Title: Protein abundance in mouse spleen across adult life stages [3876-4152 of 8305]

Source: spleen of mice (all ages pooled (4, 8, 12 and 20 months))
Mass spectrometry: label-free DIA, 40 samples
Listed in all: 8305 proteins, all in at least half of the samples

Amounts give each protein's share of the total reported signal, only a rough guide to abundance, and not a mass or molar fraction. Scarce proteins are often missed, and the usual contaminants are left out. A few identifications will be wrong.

3876. Adap2, Arf-GAP with dual PH domain-containing protein 2 [Q8R2V5] — 17 ppm
3877. Slc4a2, Anion exchange protein 2 [P13808] — 17 ppm
3878. Prrc2a, Protein PRRC2A [Q7TSC1] — 17 ppm
3879. Telo2, Telomere length regulation protein TEL2 homolog [Q9DC40] — 17 ppm
3880. Zfand6, AN1-type zinc finger protein 6 [Q9DCH6] — 17 ppm
3881. Kntc1, Kinetochore-associated protein 1 [Q8C3Y4] — 17 ppm
3882. Parp14, Protein mono-ADP-ribosyltransferase PARP14 [Q2EMV9] — 17 ppm
3883. Selenom, Selenoprotein M [Q8VHC3] — 17 ppm
3884. Fbxo7, F-box only protein 7 [Q3U7U3] — 17 ppm
3885. Cald1, Caldesmon 1 [E9QA15] — 17 ppm
3886. Txndc9, Thioredoxin domain-containing protein 9 [Q9CQ79] — 17 ppm
3887. Vps13a, Intermembrane lipid transfer protein VPS13A [Q5H8C4] — 17 ppm
3888. Rasa4, Ras GTPase-activating protein 4 [Q6PFQ7] — 17 ppm
3889. Aifm2, Ferroptosis suppressor protein 1 [Q8BUE4] — 17 ppm
3890. P18528, Ig heavy chain V region 6.96 — 17 ppm
3891. Q8VE95, UPF0598 protein C8orf82 homolog — 17 ppm
3892. Flot2, Flotillin-2 [Q60634] — 17 ppm
3893. Hbb-b2, Hemoglobin subunit beta-2 [P02089] — 17 ppm
3894. Noc3l, Nucleolar complex protein 3 homolog [Q8VI84] — 17 ppm
3895. Myh14, Myosin-14 [Q6URW6] — 17 ppm
3896. Igf2r, Cation-independent mannose-6-phosphate receptor [Q07113] — 17 ppm
3897. Ptdss1, Phosphatidylserine synthase 1 [Q99LH2] — 17 ppm
3898. Arid3a, AT-rich interactive domain-containing protein 3A [Q62431] — 17 ppm
3899. Arhgap27, Rho GTPase-activating protein 27 [A2AB59] — 17 ppm
3900. Ighv7-3, Immunoglobulin heavy variable 7-3 [A0A075B5R2] — 17 ppm
3901. Rpap3, RNA polymerase II-associated protein 3 [Q9D706] — 17 ppm
3902. Kdelr1, ER lumen protein-retaining receptor 1 [Q99JH8] — 17 ppm
3903. Slc35f6, Solute carrier family 35 member F6 [Q8VE96] — 17 ppm
3904. Dysf, Dysferlin [Q9ESD7] — 17 ppm
3905. Epdr1, Mammalian ependymin-related protein 1 [Q99M71] — 17 ppm
3906. Cd3e, T-cell surface glycoprotein CD3 epsilon chain [P22646] — 17 ppm
3907. Tnks1bp1, 182 kDa tankyrase-1-binding protein [P58871] — 17 ppm
3908. Anks1a, Ankyrin repeat and SAM domain-containing protein 1A [P59672] — 17 ppm
3909. Tlr3, Toll-like receptor 3 [Q99MB1] — 17 ppm
3910. Emc10, ER membrane protein complex subunit 10 [Q3TAS6] — 17 ppm
3911. Frmd8, FERM domain-containing protein 8 [Q3UFK8] — 17 ppm
3912. Znf638, Zinc finger protein 638 [Q61464] — 17 ppm
3913. Mms19, MMS19 nucleotide excision repair protein homolog [Q9D071] — 17 ppm
3914. Rnf40, E3 ubiquitin-protein ligase BRE1B [Q3U319] — 17 ppm
3915. Tapt1, Transmembrane anterior posterior transformation protein 1 [Q4VBD2] — 17 ppm
3916. Polr3f, DNA-directed RNA polymerase III subunit RPC6 [Q921X6] — 17 ppm
3917. Abcf3, ATP-binding cassette sub-family F member 3 [Q8K268] — 17 ppm
3918. Tbl3, Transducin beta-like protein 3 [Q8C4J7] — 16 ppm
3919. Sugp1, SURP and G-patch domain-containing protein 1 [Q8CH02] — 16 ppm
3920. Afg2a, ATPase family gene 2 protein homolog A [Q3UMC0] — 16 ppm
3921. Baz1a, Bromodomain adjacent to zinc finger domain protein 1A [O88379] — 16 ppm
3922. Scfd2, Sec1 family domain-containing protein 2 [Q8BTY8] — 16 ppm
3923. Mrpl18, Large ribosomal subunit protein uL18m [Q9CQL5] — 16 ppm
3924. Washc2, WASH complex subunit 2 [Q6PGL7] — 16 ppm
3925. Riok1, Serine/threonine-protein kinase RIO1 [Q922Q2] — 16 ppm
3926. Ighv14-2, Immunoglobulin heavy variable 14-2 [A0A075B5R7] — 16 ppm
3927. Ctdp1, RNA polymerase II subunit A C-terminal domain phosphatase [Q7TSG2] — 16 ppm
3928. Btd, Biotinidase [Q8CIF4] — 16 ppm
3929. Setd7, Histone-lysine N-methyltransferase SETD7 [Q8VHL1] — 16 ppm
3930. Lmf1, Lipase maturation factor 1 [Q3U3R4] — 16 ppm
3931. Pus1, Pseudouridylate synthase 1 homolog [Q9WU56] — 16 ppm
3932. Apoc1, Apolipoprotein C-I [P34928] — 16 ppm
3933. Ralgps2, Ras-specific guanine nucleotide-releasing factor RalGPS2 [Q9ERD6] — 16 ppm
3934. Dhrs7b, Dehydrogenase/reductase SDR family member 7B [Q99J47] — 16 ppm
3935. Gnpat, Dihydroxyacetone phosphate acyltransferase [P98192] — 16 ppm
3936. Dcaf7, DDB1- and CUL4-associated factor 7 [P61963] — 16 ppm
3937. Slc4a1ap, Solute carrier family 4 (anion exchanger), member 1, adaptor protein [E9PX68] — 16 ppm
3938. Abcb1a, ATP-dependent translocase ABCB1 [P21447] — 16 ppm
3939. Clybl, Citramalyl-CoA lyase, mitochondrial [Q8R4N0] — 16 ppm
3940. Itm2b, Integral membrane protein 2B [O89051] — 16 ppm
3941. Dbr1, Lariat debranching enzyme [Q923B1] — 16 ppm
3942. Nemf, Ribosome quality control complex subunit NEMF [Q8CCP0] — 16 ppm
3943. Rnf181, E3 ubiquitin-protein ligase RNF181 [Q9CY62] — 16 ppm
3944. Tmem63a, Mechanosensitive cation channel TMEM63A [Q91YT8] — 16 ppm
3945. Tanc1, Protein TANC1 [Q0VGY8] — 16 ppm
3946. Slc44a1, Choline transporter-like protein 1 [Q6X893] — 16 ppm
3947. Poldip2, Polymerase delta-interacting protein 2 [Q91VA6] — 16 ppm
3948. Rabgap1, Rab GTPase-activating protein 1 [A2AWA9] — 16 ppm
3949. Afm, Afamin [O89020] — 16 ppm
3950. Heatr3, HEAT repeat-containing protein 3 [Q8BQM4] — 16 ppm
3951. Timm23, Mitochondrial import inner membrane translocase subunit Tim23 [Q9WTQ8] — 16 ppm
3952. Mark2, Serine/threonine-protein kinase MARK2 [Q05512] — 16 ppm
3953. Mrps16, Small ribosomal subunit protein bS16m [Q9CPX7] — 16 ppm
3954. Nup54, Nuclear pore complex protein Nup54 [Q8BTS4] — 16 ppm
3955. Ubp1, Upstream-binding protein 1 [Q811S7] — 16 ppm
3956. Tubgcp2, Gamma-tubulin complex component 2 [Q921G8] — 16 ppm
3957. Pum2, Pumilio homolog 2 [Q80U58] — 16 ppm
3958. Pgm5, Phosphoglucomutase-like protein 5 [Q8BZF8] — 16 ppm
3959. Sytl4, Synaptotagmin-like protein 4 [Q9R0Q1] — 16 ppm
3960. Slc2a1, Solute carrier family 2, facilitated glucose transporter member 1 [P17809] — 16 ppm
3961. Ubl7, Ubiquitin-like protein 7 [Q91W67] — 16 ppm
3962. Pnp2, Purine nucleoside phosphorylase [Q9D8C9] — 16 ppm
3963. Grcc10, Protein C10 [O35127] — 16 ppm
3964. Sec24a, Protein transport protein Sec24A [Q3U2P1] — 16 ppm
3965. Vps13c, Intermembrane lipid transfer protein VPS13C [Q8BX70] — 16 ppm
3966. Aida, Axin interactor, dorsalization-associated protein [Q8C4Q6] — 16 ppm
3967. Tcf7, Transcription factor 7 [Q00417] — 16 ppm
3968. Ufsp2, Ufm1-specific protease 2 [Q99K23] — 16 ppm
3969. Cd14, Monocyte differentiation antigen CD14 [P10810] — 16 ppm
3970. Slc11a2, Natural resistance-associated macrophage protein 2 [P49282] — 16 ppm
3971. Ccdc6, Coiled-coil domain-containing protein 6 [D3YZP9] — 16 ppm
3972. Ndufaf7, Protein arginine methyltransferase NDUFAF7, mitochondrial [Q9CWG8] — 16 ppm
3973. Dnajc19, Mitochondrial import inner membrane translocase subunit TIM14 [Q9CQV7] — 16 ppm
3974. Ighv5-16, Immunoglobulin heavy variable 5-16 [A0A075B5R0] — 16 ppm
3975. Nlrx1, NLR family member X1 [Q3TL44] — 16 ppm
3976. Tha1, L-threonine aldolase [Q6XPS7] — 16 ppm
3977. Cc2d1b, Coiled-coil and C2 domain-containing protein 1B [Q8BRN9] — 16 ppm
3978. H13, Histocompatibility 13 [A3KGR9] — 16 ppm, found in 37 of 40
3979. Nol7, U3 small nucleolar RNA-associated protein NOL7 [Q9D7Z3] — 16 ppm
3980. Sik3, Serine/threonine-protein kinase SIK3 [Q6P4S6] — 16 ppm
3981. Gstt3, Glutathione S-transferase theta-3 [Q99L20] — 16 ppm
3982. Gmpr, GMP reductase 1 [Q9DCZ1] — 16 ppm
3983. Mia2, Melanoma inhibitory activity protein 2 [Q91ZV0] — 16 ppm
3984. Def6, Differentially expressed in FDCP 6 [Q8C2K1] — 16 ppm
3985. Acy3, N-acyl-aromatic-L-amino acid amidohydrolase (carboxylate-forming) [Q91XE4] — 16 ppm
3986. Ppp1r10, Serine/threonine-protein phosphatase 1 regulatory subunit 10 [Q80W00] — 16 ppm
3987. Trir, Telomerase RNA component interacting RNase [Q9D735] — 16 ppm
3988. Vmp1, Vacuole membrane protein 1 [Q99KU0] — 16 ppm
3989. Cyp20a1, Cytochrome P450 20A1 [Q8BKE6] — 16 ppm
3990. Selenos, Selenoprotein S [Q9BCZ4] — 16 ppm
3991. Taf12, Transcription initiation factor TFIID subunit 12 [Q8VE65] — 16 ppm
3992. Xpo4, Exportin-4 [Q9ESJ0] — 16 ppm
3993. Ctu2, Cytoplasmic tRNA 2-thiolation protein 2 [Q3U308] — 16 ppm
3994. C1d, Nuclear nucleic acid-binding protein C1D [O35473] — 16 ppm
3995. Ugt1a7, UDP-glucuronosyltransferase 1A7 [Q6ZQM8] — 16 ppm
3996. Golga5, Golgin subfamily A member 5 [Q9QYE6] — 16 ppm
3997. Ccl21a, C-C motif chemokine 21a [P84444] — 16 ppm
3998. Nfatc2ip, NFATC2-interacting protein [O09130] — 16 ppm
3999. Cluh, Clustered mitochondria protein homolog [Q5SW19] — 16 ppm
4000. Lrrc40, Leucine-rich repeat-containing protein 40 [Q9CRC8] — 16 ppm
4001. Hspbp1, Hsp70-binding protein 1 [Q99P31] — 16 ppm
4002. Tspan4, Tetraspanin-4 [Q9DCK3] — 16 ppm
4003. Agpat5, 1-acyl-sn-glycerol-3-phosphate acyltransferase epsilon [Q9D1E8] — 16 ppm
4004. Fgd3, FYVE, RhoGEF and PH domain-containing protein 3 [O88842] — 16 ppm
4005. Dhx58, ATP-dependent RNA helicase DHX58 [Q99J87] — 16 ppm
4006. Mrpl46, Large ribosomal subunit protein mL46 [Q9EQI8] — 16 ppm
4007. Ptk2, Focal adhesion kinase 1 [P34152] — 16 ppm
4008. Stam, Signal transducing adapter molecule 1 [P70297] — 16 ppm
4009. Acyp2, Acylphosphatase-2 [P56375] — 16 ppm
4010. 3110082I17Rik, RIKEN cDNA 3110082I17 gene [A0A0G2JEY4] — 16 ppm
4011. Maz, Myc-associated zinc finger protein [P56671] — 16 ppm
4012. Riox2, Ribosomal oxygenase 2 [Q8CD15] — 16 ppm
4013. Prkcq, Protein kinase C theta type [Q02111] — 16 ppm
4014. Wdr26, WD repeat-containing protein 26 [Q8C6G8] — 16 ppm
4015. Mrpl11, Large ribosomal subunit protein uL11m [Q9CQF0] — 16 ppm
4016. Ptpn23, Tyrosine-protein phosphatase non-receptor type 23 [Q6PB44] — 16 ppm
4017. Plcb3, 1-phosphatidylinositol 4,5-bisphosphate phosphodiesterase beta-3 [P51432] — 16 ppm
4018. Grap, GRB2-related adapter protein [Q9CX99] — 16 ppm
4019. Syap1, Synapse-associated protein 1 [Q9D5V6] — 16 ppm
4020. Rbm5, RNA-binding protein 5 [Q91YE7] — 16 ppm
4021. Crbn, Protein cereblon [Q8C7D2] — 16 ppm
4022. Cd6, T-cell differentiation antigen CD6 [Q61003] — 16 ppm
4023. Pnpt1, Polyribonucleotide nucleotidyltransferase 1, mitochondrial [Q8K1R3] — 16 ppm
4024. Nvl, Nuclear valosin-containing protein-like [Q9DBY8] — 16 ppm
4025. Tamm41, Phosphatidate cytidylyltransferase, mitochondrial [Q3TUH1] — 16 ppm
4026. Calhm6, Calcium homeostasis modulator protein 6 [Q8C9E8] — 16 ppm
4027. Rbpj, Recombining binding protein suppressor of hairless [P31266] — 16 ppm
4028. Cdh11, Cadherin-11 [P55288] — 16 ppm
4029. Nol9, Polynucleotide 5'-hydroxyl-kinase NOL9 [Q3TZX8] — 16 ppm
4030. Mtm1, Myotubularin [Q9Z2C5] — 16 ppm
4031. Tm9sf1, Transmembrane 9 superfamily member 1 [Q9DBU0] — 16 ppm
4032. Sorl1, Sortilin-related receptor [O88307] — 16 ppm
4033. Slc37a2, Glucose-6-phosphate exchanger SLC37A2 [Q9WU81] — 16 ppm
4034. Gbp6, Guanylate-binding protein 6 [A0A0G2JDV3] — 16 ppm
4035. Hectd1, E3 ubiquitin-protein ligase HECTD1 [Q69ZR2] — 16 ppm
4036. Nudt2, Bis(5'-nucleosyl)-tetraphosphatase [asymmetrical] [P56380] — 16 ppm
4037. Znfx1, NFX1-type zinc finger-containing protein 1 [Q8R151] — 16 ppm
4038. Rabggta, Geranylgeranyl transferase type-2 subunit alpha [Q9JHK4] — 16 ppm
4039. Igkv2-109, Immunoglobulin kappa variable 2-109 [A0A075B5K6] — 16 ppm
4040. Mocs3, Adenylyltransferase and sulfurtransferase MOCS3 [A2BDX3] — 16 ppm
4041. B4galt1, Beta-1,4-galactosyltransferase 1 [P15535] — 16 ppm
4042. Pgm2l1, Glucose 1,6-bisphosphate synthase [Q8CAA7] — 16 ppm
4043. Igkv4-63, Immunoglobulin kappa variable 4-63 [A0A075B5M1] — 16 ppm
4044. Tatdn1, Deoxyribonuclease TATDN1 [Q6P8M1] — 16 ppm
4045. Slc25a13, Electrogenic aspartate/glutamate antiporter SLC25A13, mitochondrial [Q9QXX4] — 16 ppm
4046. Vps51, Vacuolar protein sorting-associated protein 51 homolog [Q3UVL4] — 16 ppm
4047. Trim56, E3 ubiquitin-protein ligase TRIM56 [Q80VI1] — 16 ppm
4048. Cog5, Conserved oligomeric Golgi complex subunit 5 [Q8C0L8] — 16 ppm
4049. Sgpp1, Sphingosine-1-phosphate phosphatase 1 [Q9JI99] — 16 ppm
4050. Rgs3, Regulator of G-protein signaling 3 [Q9DC04] — 16 ppm
4051. Cd4, T-cell surface glycoprotein CD4 [P06332] — 16 ppm
4052. Fcho1, F-BAR domain only protein 1 [Q8K285] — 16 ppm
4053. Tax1bp3, Tax1-binding protein 3 [Q9DBG9] — 16 ppm
4054. Vipas39, Spermatogenesis-defective protein 39 homolog [Q8BGQ1] — 16 ppm
4055. Ppil3, Peptidyl-prolyl cis-trans isomerase-like 3 [Q9D6L8] — 16 ppm
4056. Eml1, Echinoderm microtubule-associated protein-like 1 [Q05BC3] — 16 ppm
4057. Emc6, ER membrane protein complex subunit 6 [Q9CQW0] — 16 ppm
4058. Ddx27, Probable ATP-dependent RNA helicase DDX27 [Q921N6] — 16 ppm
4059. Scaf8, SR-related and CTD-associated factor 8 [Q6DID3] — 16 ppm
4060. Pstpip2, Proline-serine-threonine phosphatase-interacting protein 2 [Q99M15] — 16 ppm
4061. Dock7, Dedicator of cytokinesis protein 7 [Q8R1A4] — 16 ppm
4062. Irgq, Immunity-related GTPase family Q protein [Q8VIM9] — 16 ppm
4063. Usf2, Upstream stimulatory factor 2 [Q64705] — 16 ppm
4064. Mtr, Methionine synthase [A6H5Y3] — 16 ppm
4065. Ptpn7, Tyrosine-protein phosphatase non-receptor type 7 [Q8BUM3] — 16 ppm
4066. Erlin1, Erlin-1 [Q91X78] — 15 ppm
4067. Wdhd1, WD repeat and HMG-box DNA-binding protein 1 [P59328] — 15 ppm
4068. Cadm1, Cell adhesion molecule 1 [Q8R5M8] — 15 ppm
4069. Efhd1, EF-hand domain-containing protein D1 [Q9D4J1] — 15 ppm
4070. Wdr4, tRNA (guanine-N(7)-)-methyltransferase non-catalytic subunit WDR4 [Q9EP82] — 15 ppm
4071. Trmt6, tRNA (adenine(58)-N(1))-methyltransferase non-catalytic subunit TRM6 [Q8CE96] — 15 ppm
4072. Cobll1, Cordon-bleu protein-like 1 [Q3UMF0] — 15 ppm
4073. Krt8, Keratin, type II cytoskeletal 8 [P11679] — 15 ppm, found in 39 of 40
4074. Srd5a3, Polyprenal reductase [Q9WUP4] — 15 ppm
4075. Fam177a1, Protein FAM177A1 [Q8BR63] — 15 ppm
4076. Abcc3, ATP-binding cassette sub-family C member 3 [B2RX12] — 15 ppm
4077. Tmem126a, Transmembrane protein 126A [Q9D8Y1] — 15 ppm
4078. Utp15, U3 small nucleolar RNA-associated protein 15 homolog [Q8C7V3] — 15 ppm
4079. Isg20l2, Interferon-stimulated 20 kDa exonuclease-like 2 [Q3U1G5] — 15 ppm
4080. Otud4, OTU domain-containing protein 4 [B2RRE7] — 15 ppm
4081. Ighv1-62-2, Immunoglobulin heavy variable 1-62-2 [A0A075B680] — 15 ppm
4082. Tjp1, Tight junction protein 1 [P39447] — 15 ppm
4083. Pacsin1, Protein kinase C and casein kinase substrate in neurons protein 1 [Q61644] — 15 ppm
4084. Slc43a1, Large neutral amino acids transporter small subunit 3 [Q8BSM7] — 15 ppm
4085. Ints1, Integrator complex subunit 1 [Q6P4S8] — 15 ppm
4086. Scyl1, N-terminal kinase-like protein [Q9EQC5] — 15 ppm
4087. Frrs1, Ferric-chelate reductase 1 [A0A0G2JFP4] — 15 ppm
4088. Pno1, RNA-binding protein PNO1 [Q9CPS7] — 15 ppm
4089. Aamp, Angio-associated migratory protein [J3QN89] — 15 ppm
4090. Agpat4, 1-acyl-sn-glycerol-3-phosphate acyltransferase delta [Q8K4X7] — 15 ppm
4091. Gdpgp1, GDP-D-glucose phosphorylase 1 [Q3TLS3] — 15 ppm
4092. Tut1, Speckle targeted PIP5K1A-regulated poly(A) polymerase [Q8R3F9] — 15 ppm
4093. Prg3, Proteoglycan 3 [Q9JL95] — 15 ppm
4094. Rfc1, Replication factor C subunit 1 [P35601] — 15 ppm
4095. Col1a1, Collagen alpha-1(I) chain [P11087] — 15 ppm
4096. Aacs, Acetoacetyl-CoA synthetase [Q9D2R0] — 15 ppm
4097. Fbxo4, F-box only protein 4 [Q8CHQ0] — 15 ppm
4098. Mtpap, Poly(A) RNA polymerase, mitochondrial [Q9D0D3] — 15 ppm
4099. Atad2, ATPase family AAA domain-containing protein 2 [Q8CDM1] — 15 ppm
4100. Pstpip1, Proline-serine-threonine phosphatase-interacting protein 1 [P97814] — 15 ppm
4101. Mrpl47, Large ribosomal subunit protein uL29m [Q8K2Y7] — 15 ppm
4102. Brd2, Bromodomain-containing protein 2 [Q7JJ13] — 15 ppm
4103. Pus10, tRNA pseudouridine synthase Pus10 [Q9D3U0] — 15 ppm
4104. Atg5, Autophagy protein 5 [Q99J83] — 15 ppm
4105. Rcor1, REST corepressor 1 [Q8CFE3] — 15 ppm
4106. Cd99, CD99 antigen [Q8VCN6] — 15 ppm
4107. Haus3, HAUS augmin-like complex subunit 3 [Q8QZX2] — 15 ppm
4108. Kalrn, Kalirin [A2CG49] — 15 ppm
4109. Dolpp1, Dolichyldiphosphatase 1 [Q9JMF7] — 15 ppm
4110. Foxp1, Forkhead box protein P1 [P58462] — 15 ppm
4111. Cnot7, CCR4-NOT transcription complex subunit 7 [Q60809] — 15 ppm
4112. Camk1d, Calcium/calmodulin-dependent protein kinase type 1D [Q8BW96] — 15 ppm
4113. Mrpl22, Large ribosomal subunit protein uL22m [Q8BU88] — 15 ppm
4114. Rfk, Riboflavin kinase [Q8CFV9] — 15 ppm
4115. Keap1, Kelch-like ECH-associated protein 1 [Q9Z2X8] — 15 ppm
4116. Cenpc, Centromere protein C [P49452] — 15 ppm
4117. Oga, Protein O-GlcNAcase [Q9EQQ9] — 15 ppm
4118. Pank4, 4'-phosphopantetheine phosphatase [Q80YV4] — 15 ppm
4119. Kif15, Kinesin-like protein KIF15 [Q6P9L6] — 15 ppm
4120. Alox5, Polyunsaturated fatty acid 5-lipoxygenase [P48999] — 15 ppm
4121. Synj1, Synaptojanin-1 [Q8CHC4] — 15 ppm
4122. Rab3gap1, Rab3 GTPase-activating protein catalytic subunit [Q80UJ7] — 15 ppm
4123. Bloc1s3, Biogenesis of lysosome-related organelles complex 1 subunit 3 [Q5U5M8] — 15 ppm
4124. Trappc12, Trafficking protein particle complex subunit 12 [Q8K2L8] — 15 ppm
4125. Col6a5, Collagen alpha-5(VI) chain [A6H584] — 15 ppm
4126. Cpped1, Serine/threonine-protein phosphatase CPPED1 [Q8BFS6] — 15 ppm
4127. Tbk1, Serine/threonine-protein kinase TBK1 [Q9WUN2] — 15 ppm
4128. Qtrt1, Queuine tRNA-ribosyltransferase catalytic subunit 1 [Q9JMA2] — 15 ppm
4129. Washc5, WASH complex subunit 5 [Q8C2E7] — 15 ppm
4130. Dusp23, Dual specificity protein phosphatase 23 [Q6NT99] — 15 ppm
4131. Tbc1d22a, TBC1 domain family member 22A [Q8R5A6] — 15 ppm
4132. Ighv1-78, Immunoglobulin heavy variable 1-78 [A0A075B674] — 15 ppm
4133. Hras, GTPase HRas [Q61411] — 15 ppm
4134. Cps1, Carbamoyl-phosphate synthase [ammonia], mitochondrial [Q8C196] — 15 ppm, found in 34 of 40
4135. Klhdc4, Kelch domain-containing protein 4 [Q921I2] — 15 ppm
4136. Q3TQI7, Splicing factor C9orf78 homolog — 15 ppm
4137. Lpar1, Lysophosphatidic acid receptor 1 [P61793] — 15 ppm
4138. Cdkn2aipnl, CDKN2AIP N-terminal-like protein [Q9D211] — 15 ppm
4139. Fam76b, Protein FAM76B [Q80XP8] — 15 ppm
4140. Med10, Mediator of RNA polymerase II transcription subunit 10 [Q9CXU0] — 15 ppm
4141. LRWD1, Leucine-rich repeat and WD repeat-containing protein 1 [Q8BUI3] — 15 ppm
4142. Galt, Galactose-1-phosphate uridylyltransferase [Q03249] — 15 ppm
4143. Ppp2r2d, Serine/threonine-protein phosphatase 2A 55 kDa regulatory subunit B delta isoform [Q925E7] — 15 ppm
4144. Tbc1d14, TBC1 domain family member 14 [Q8CGA2] — 15 ppm
4145. Mmut, Methylmalonyl-CoA mutase, mitochondrial [P16332] — 15 ppm
4146. Plcd1, 1-phosphatidylinositol 4,5-bisphosphate phosphodiesterase delta-1 [Q8R3B1] — 15 ppm
4147. Far1, Fatty acyl-CoA reductase 1 [Q922J9] — 15 ppm
4148. Stag1, Cohesin subunit SA-1 [Q9D3E6] — 15 ppm
4149. Oxr1, Oxidation resistance protein 1 [Q4KMM3] — 15 ppm
4150. Arhgap18, Rho GTPase-activating protein 18 [Q8K0Q5] — 15 ppm
4151. Ccdc167, Coiled-coil domain-containing protein 167 [Q9D162] — 15 ppm
4152. Csrp3, Cysteine and glycine-rich protein 3 [P50462] — 15 ppm